## SUMO1P1 Small ubiquitin-related modifier 5, Homo sapiens

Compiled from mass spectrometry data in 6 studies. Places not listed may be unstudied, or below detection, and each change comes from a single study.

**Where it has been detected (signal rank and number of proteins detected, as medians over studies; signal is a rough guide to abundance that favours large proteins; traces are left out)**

* endometrium [no. 920 of 4000 (1 study)]
* ACH-3P cells [no. 1100 of 2600 (1 study)]
* neuroepithelial stem cells [no. 1200 of 3200 (1 study)]
* differentiated neurons [no. 1300 of 3200 (1 study)]
* placenta [no. 1400 of 2500 (1 study)]
* tonsil [no. 1400 of 2200 (1 study)]
* ovary [no. 1600 of 2300 (1 study)]
* pelvis [no. 2400 of 5400 (1 study)]
* dentate gyrus [no. 2700 of 4900 (1 study)]
* vertebra [no. 3500 of 5700 (1 study)]
* pelvis bone marrow [no. 3700 of 5500 (1 study)]

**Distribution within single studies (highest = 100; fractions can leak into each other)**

* pelvis 100, vertebra 57, skull 42

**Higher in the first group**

* lymphocyte-rich hepatocellular carcinoma vs adjacent normal tissue [formalin-fixed paraffin-embedded liver tissue from patients with hepatocellular carcinoma]: 1.9× (n=13)

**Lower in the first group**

* 120 days of differentiation vs undifferentiated stem cells [human neocortex-derived neuroepithelial stem cell cultures]: 1.7× (n=2)

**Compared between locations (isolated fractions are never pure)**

* skull vs pelvis [Homo sapiens]: 2.1× lower (n=15)